## Rattus norvegicus Atrial natriuretic peptide receptor 3 (Npr3) [P41740]

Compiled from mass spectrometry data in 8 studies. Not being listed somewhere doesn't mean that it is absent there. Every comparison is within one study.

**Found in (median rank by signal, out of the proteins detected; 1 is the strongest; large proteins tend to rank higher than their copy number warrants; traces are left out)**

* bone marrow mesenchymal stromal cells — no. 810 of 7300 (1 study)
* left atrium — no. 1200 of 5600 (1 study)
* astrocytes — no. 1100 of 3700 (1 study)
* right atrium — no. 1400 of 5700 (1 study)
* cardiac fibroblasts — no. 1500 of 2800 (1 study)
* glomerulus — no. 2400 of 6200 (1 study)
* primitive heart tube — no. 2700 of 7100 (1 study)
* cardiomyocytes — no. 3300 of 5500 (1 study)
* right ventricle — no. 3700 of 5300 (1 study)

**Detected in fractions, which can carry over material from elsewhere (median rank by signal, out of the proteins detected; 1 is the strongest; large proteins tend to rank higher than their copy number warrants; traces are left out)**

* L6 myoblasts, membranes — no. 340 of 6200 (1 study)

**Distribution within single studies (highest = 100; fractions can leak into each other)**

* left atrium 100, right atrium 89, right ventricle 10, left ventricle 5

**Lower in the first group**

* membrane-enriched fraction of rat L6 myoblast cell line differentiated into myotubes | 1 day of differentiation vs undifferentiated myoblasts | 2.8-fold (n=3)
* membrane-enriched fraction of rat L6 myoblast cell line differentiated into myotubes | 3 days of differentiation vs undifferentiated myoblasts | 10-fold (n=3)
* membrane-enriched fraction of rat L6 myoblast cell line differentiated into myotubes | 7-day myotubes vs undifferentiated myoblasts | 23-fold (n=3)

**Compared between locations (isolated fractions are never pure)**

* Rattus norvegicus | cardiac fibroblasts vs cardiomyocytes | 2.6-fold higher (n=3)
* Rattus norvegicus | tubules vs glomeruli, after ex vivo perifusion | 9.1-fold lower (n=3)
* heart tissue of rats | left atrium vs left ventricle | 19-fold higher (n=3)
* heart tissue of rats | right atrium vs right ventricle | 8.5-fold higher (n=3)